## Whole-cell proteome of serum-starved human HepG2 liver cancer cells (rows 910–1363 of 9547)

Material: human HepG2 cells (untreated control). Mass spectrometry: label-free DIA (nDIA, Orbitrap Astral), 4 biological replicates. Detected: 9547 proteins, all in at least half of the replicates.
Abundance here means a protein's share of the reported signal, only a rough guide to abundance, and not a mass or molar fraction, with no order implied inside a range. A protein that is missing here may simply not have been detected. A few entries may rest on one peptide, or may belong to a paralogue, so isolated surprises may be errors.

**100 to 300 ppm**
- ABCE1
- ABHD10
- ABRACL
- ACADVL
- ACIN1
- ACO1
- ACOX1
- ACSS3
- ACTN2
- ACTR1A
- ADRM1
- ADSS2
- AFG3L2
- AHCYL1
- AIMP1
- AK1
- AKR1A1
- AKR1C3
- AKR7A2
- ALDH3A2
- ALDH5A1
- ALDH9A1
- ANP32E
- ANXA11
- ANXA7
- AP1G1
- AP2A1
- AP2B1
- AP3B1
- APEH
- ARHGAP1
- ARHGAP18
- ARL1
- ARL3
- ARL6IP5
- ARMT1
- ARPC3
- ARPC5L
- ASAH1
- ATOX1
- ATP5MF
- ATP5MK
- ATP6V0D1
- ATP6V1A
- ATP6V1B1
- ATP6V1B2
- ATXN2L
- B2M
- BAG2
- BAG6
- BCAM
- BCAP31
- BCCIP
- BCLAF1
- BLVRB
- BPNT1
- BRIX1
- BTF3L4
- BZW2
- C3
- CAD
- CADM1
- CALD1
- CBR1
- CBX5
- CCDC47
- CD99
- CDH4
- CES1
- CES1P1
- CHCHD3
- CHD3
- CHD4
- CHMP4B
- CISD2
- COLGALT1
- COPG1
- COPG2
- CORO1B
- COX6C
- CPNE3
- CPPED1
- CPS1
- CRIP2
- CRKL
- CSNK2B
- CSRP1
- CTNNA1
- CTNND1
- CUL4A
- CUTA
- CYFIP1
- CYFIP2
- CYRIB
- DARS2
- DAZAP1
- DCTN2
- DCTPP1
- DDAH1
- DDX18
- DDX19A
- DDX27
- DDX47
- DDX50
- DDX6
- DENND2A
- DKC1
- DNAJA2
- DNAJB1
- DNAJB11
- DNAJC3
- DNAJC7
- DNAJC8
- DNAJC9
- DNM1L
- DNM2
- DNM3
- DNPEP
- DPM1
- DRG1
- DUSP3
- DYNC1I2
- DYNC1LI1
- DYNLL1
- DYNLRB1
- EBNA1BP2
- EBP
- EIF2S2
- EIF3H
- EIF3L
- EIF3M
- EIF4G2
- ELOB
- ELP3
- EMC1
- EMG1
- EPB41L2
- EPS8L2
- ERLIN1
- ETHE1
- EXOSC3
- F11R
- FABP1
- FAH
- FAM162A
- FAM3C
- FAM98B
- FBLL1
- FDFT1
- FIS1
- FLOT2
- FTSJ3
- FXN
- GAA
- GALNT2
- GCLC
- GCN1
- GFM1
- GK
- GLB1
- GLG1
- GLRX
- GLRX5
- GLTP
- GMDS
- GNA11
- GNAI2
- GNAI3
- GNAS
- GNB1
- GNL3
- GNPDA1
- GRB2
- GSS
- GSTM3
- GTPBP4
- HIBADH
- HIBCH
- HINT2
- HM13
- HNRNPUL2
- HP1BP3
- HSD17B11
- IDE
- IDH3A
- IDI1
- IFITM3
- IGF2R
- IKBIP
- IMP3
- IPO4
- IQGAP2
- ISOC1
- ITGA2
- ITPA
- IVD
- JPT1
- JPT2
- KPNA2
- KPNA3
- KRR1
- KRTCAP2
- LAD1
- LAMTOR5
- LANCL1
- LARP1
- LBR
- LCP1
- LDHB
- LETM1
- LOC102724159
- LONP1
- LRPAP1
- LRRC47
- LTBP2
- LUC7L2
- LYZ
- MAGT1
- MAIP1
- MANF
- MAP1LC3B2/MAP1LC3B
- MAP4K4
- MAPK1IP1L
- MAPK3
- MAPRE2
- MAT2B
- MBOAT7
- MCCC2
- MCFD2
- MCM2
- MCM3
- MCM4
- MCM6
- MCM7
- MCTS1
- ME2
- MESD
- MGST1
- MIX23
- MOB1B
- MPDU1
- MRPL1
- MRPL11
- MRPL19
- MRPL24
- MRPL38
- MRPL50
- MRPS23
- MRPS34
- MRPS7
- MRTO4
- MSH6
- MSI2
- MTAP
- MTHFD1L
- MTPN
- MYADM
- MYH14
- MYL12B/MYL12A
- MYO1B
- NAMPT
- NAPA
- NAXE
- NCBP1
- NDUFA2
- NDUFA9
- NDUFAB1
- NDUFAF3
- NDUFB10
- NDUFB9
- NDUFS2
- NDUFS8
- NDUFV1
- NDUFV2
- NLN
- NOC2L
- NOMO2
- NOP2
- NPM3
- NSF
- NSUN2
- NUCB1
- NUDT5
- NUP107
- NUP205
- OXSR1
- PAFAH1B1
- PAPSS1
- PC
- PCBD1
- PCMT1
- PCYOX1
- PCYT2
- PDAP1
- PDCD10
- PDCD5
- PDCD6IP
- PES1
- PFAS
- PFDN5
- PGLS
- PGM1
- PI4KA
- PIN4
- PLOD1
- PMPCA
- PMPCB
- PNN
- PNPT1
- PON2
- PPA2
- PPAT
- PPID
- PPM1G
- PPP1CC
- PPP2R2A
- PPT1
- PQBP1
- PRKAR2A
- PRPF40A
- PRPF6
- PRPS2
- PRXL2A
- PSMB5
- PSMB7
- PSMD12
- PSMD13
- PSMD5
- PSMD9
- PSME3
- PSMF1
- PSPC1
- PTK7
- PTPN1
- PTRHD1
- PUF60
- PYCR2
- PYGB
- PYGL
- QKI
- QPRT
- RAB14
- RAB18
- RAB35
- RAC1
- RANGAP1
- RBBP4
- RBBP7
- RBM25
- RBM39
- RDH11
- REEP5
- RNPEP
- RPA1
- RPL36AL
- RPRD1B
- RPS27
- RPS29
- RRM1
- RRP12
- RRS1
- S100A13
- SACM1L
- SAE1
- SCCPDH
- SCRN1
- SDHB
- SEC11A
- SEC13
- SEC23A
- SEC24C
- SEC61G
- SERPINB1
- SERPINB6
- SET
- SF1
- SF3A1
- SLC16A3
- SLC4A7
- SLC7A5
- SMARCC1
- SNAP91
- SNRPF
- SNTB1
- SNX5
- SPR
- SPTBN2
- SRP54
- SRP72
- SRRT
- SRSF10
- SRSF11
- STT3B
- STX19
- SUCLG1
- SUCLG2
- SUGT1
- SUMO1
- SYPL1
- TAGLN3
- TARS1
- TCEA1
- TCOF1
- TFAM
- TFB1M
- TGM2
- THOC6
- THRAP3
- TIMM50
- TM9SF2
- TM9SF3
- TM9SF4
- TMED10
- TMED2
- TMED7
- TMEM214
- TMEM43
- TMT1A
- TNPO2
- TOMM22
- TOMM34
- TOP2A
- TOP2B
- TOR1AIP1
- TPD52
- TPM1
- TPP1
- TPR
- TRIM25
- TRIR
- TTC38
- TTLL12
- TUBA4A
- TUBB2B
- TWF2
- TXNL1
- TXNRD1
- UBA2
- UBQLN2
- UFD1
- UFL1
- UFM1
- UGGT1
- UQCRFS1
- USP10
- USP7
- UTRN
- VPS4B
- VSNL1
- VTA1
- WDR12
- XPO5
- YARS2
- ZNF207